N-Acetylkynurenine

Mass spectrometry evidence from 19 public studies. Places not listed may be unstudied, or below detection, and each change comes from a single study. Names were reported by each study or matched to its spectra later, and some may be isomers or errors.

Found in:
- blood plasma (Homo sapiens) | 7 studies
- blood serum (Mus musculus) | 3 studies
- blood plasma (Mus musculus) | 3 studies
- urine (Homo sapiens) | 2 studies
- right ventricle (Rattus norvegicus) | 2 studies
- blood plasma (Mus musculus with Plasmodium chabaudi) | 1 study
- proximal small intestine contents (Mus musculus) | 1 study
- mid small intestine contents (Mus musculus) | 1 study
- distal small intestine contents (Mus musculus) | 1 study
- colon contents (Mus musculus) | 1 study
- blood plasma (Rattus norvegicus) | 1 study

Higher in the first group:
- Plasmodium chabaudi infection vs uninfected [plasma of female NZO/HILtJ mice]: 2.1× (n=10)
- amoxicillin vs vehicle [luminal contents of the cecum of C57BL/6 mice]: 3.2× (n=6)